str3 – Cystathionine beta-lyase in Schizosaccharomyces pombe

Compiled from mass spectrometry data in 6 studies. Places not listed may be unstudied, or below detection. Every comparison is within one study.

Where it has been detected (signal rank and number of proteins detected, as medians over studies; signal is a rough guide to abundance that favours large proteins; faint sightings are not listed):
* cultured cells | no. 550 of 1800 (4 studies, 440 to 900)

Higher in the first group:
* fission yeast p41-nmt1:slp1 cells grown in EMM; thiamine (4 h, slp1 repression) vs 0 h: 1.6× (n=4)
* Schizosaccharomyces pombe whole-cell lysates; phosphate-free medium for 4 h vs before starvation: 1.6×
* Schizosaccharomyces pombe whole-cell lysates; phosphate-free medium for 8 h vs before starvation: 1.9×
* Schizosaccharomyces pombe whole-cell lysates; phosphate-free medium for 12 h vs before starvation: 1.9×
* Schizosaccharomyces pombe whole-cell lysates; phosphate-free medium for 24 h vs before starvation: 1.9×
* culture medium of Schizosaccharomyces pombe cells grown in defined synthetic medium for 12 h; phosphate starvation for 12 h vs phosphate-replete medium: 4.7× (n=3)